Uncharacterized membrane protein YMR253C (YMR253C) in Saccharomyces cerevisiae

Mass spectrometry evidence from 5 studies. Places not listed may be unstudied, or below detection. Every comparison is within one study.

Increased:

- Saccharomyces cerevisiae chemostat cultures at dilution rate 0.2 per hour; nitrogen limitation (C/N 30) vs carbon limitation: 2-fold (n=2)
- Saccharomyces cerevisiae chemostat cultures at dilution rate 0.2 per hour; nitrogen limitation (C/N 50) vs carbon limitation: 1.7-fold (n=2)
- vacuoles isolated from Saccharomyces cerevisiae cells; vps1 deletion vs wild type: 3.8-fold (n=3)

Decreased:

- Saccharomyces cerevisiae cells; 37 °C for 60 min vs 25 °C, Hsf1-depleted Msn2/4-deleted cells: 2.2-fold (n=3)
- Saccharomyces cerevisiae cells; Hsf1 depletion with Msn2/Msn4 deletion vs wild type, at 37 °C for 60 min: 2.1-fold (n=3)

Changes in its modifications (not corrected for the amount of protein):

- S38 phosphorylation (Q04835): Saccharomyces cerevisiae cells grown in SD medium; 8 days of starvation vs exponential growth, both untreated: 4.9-fold higher (n=3)
- S42 phosphorylation (Q04835): Saccharomyces cerevisiae wild-type cells grown in synthetic dextrose complete medium; nitrogen starvation vs exponential growth, wild type: 4.1-fold higher (n=6)